== Aconitase_C domain-containing protein (LOC100782688), Glycine max [I1KVC1] ==

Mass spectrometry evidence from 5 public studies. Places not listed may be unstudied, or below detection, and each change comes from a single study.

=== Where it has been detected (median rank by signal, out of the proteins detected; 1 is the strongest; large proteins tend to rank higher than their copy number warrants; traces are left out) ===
- leaf  #520 of 4000 (2 studies, 490 to 550)
- alternative protein food  #880 of 4300 (1 study)
- root  #1400 of 5500 (1 study)
- seed  #2400 of 3500 (1 study)